Title: Drosophila melanogaster Large ribosomal subunit protein eL30 (RpL30)

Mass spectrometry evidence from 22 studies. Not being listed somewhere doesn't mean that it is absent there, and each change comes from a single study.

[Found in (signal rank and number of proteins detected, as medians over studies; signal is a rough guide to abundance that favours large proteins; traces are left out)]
- testis — no. 220 of 5700 (1 study)
- S2 cells — no. 170 of 1400 (1 study)
- S2 cells (Drosophila melanogaster with Cricket paralysis virus) — no. 180 of 1400 (1 study)
- male accessory gland — no. 220 of 1500 (1 study)
- whole body — no. 400 of 4900 (2 studies, 340 to 470)
- S2R+ cells — no. 390 of 4200 (1 study)
- head — no. 470 of 5300 (3 studies, 330 to 820)
- embryo — no. 260 of 1600 (1 study)
- trachea — no. 240 of 700 (1 study)
- female reproductive tract — no. 380 of 1700 (1 study)
- flight muscle — no. 520 of 2200 (1 study)
- prepupa — no. 930 of 6900 (1 study)
- larva — no. 900 of 5100 (2 studies, 530 to 1300)
- midgut — no. 630 of 1900 (2 studies, 560 to 710)

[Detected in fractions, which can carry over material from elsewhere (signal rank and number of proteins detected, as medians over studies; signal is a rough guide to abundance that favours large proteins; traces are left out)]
- embryo, nucleus — no. 71 of 3600 (1 study)
- L2-4 cells, membranes — no. 75 of 3900 (1 study)
- L2-4 cells, cytoplasm — no. 75 of 3300 (1 study)
- L2-4 cells, final pellet — no. 75 of 3300 (1 study)
- S2 cells, lipid droplets — no. 110 of 4100 (1 study)
- L2-4 cells, soluble nuclear extract — no. 110 of 3800 (1 study)
- Kc167 cells, nucleus — no. 120 of 3600 (1 study)
- L2-4 cells, chromatin — no. 140 of 3400 (1 study)
- embryo, nuclear matrix — no. 210 of 1300 (1 study)
- brain, mitochondria — no. 330 of 2000 (1 study)

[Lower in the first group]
- dissected guts of adult female Drosophila melanogaster | P. entomophila infection (16 h) vs uninfected | 1.7× (n=5)
- Drosophila melanogaster prepupae | Lsp2 knockdown vs control | 1.5× (n=6)
- Drosophila S2R+ cells | Fl(2)d knockdown vs lacZ control knockdown | 2.6× (n=4)

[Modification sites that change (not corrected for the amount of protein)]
- K44 SUMOylation (diGly remnant on lysine) (Q9VJ19): ovaries of adult Drosophila melanogaster, Ni-affinity purified and K-GG enriched | 6xHis-SUMO-TR pull-down vs wild-type control pull-down | quantified only in His-SUMO (n=3)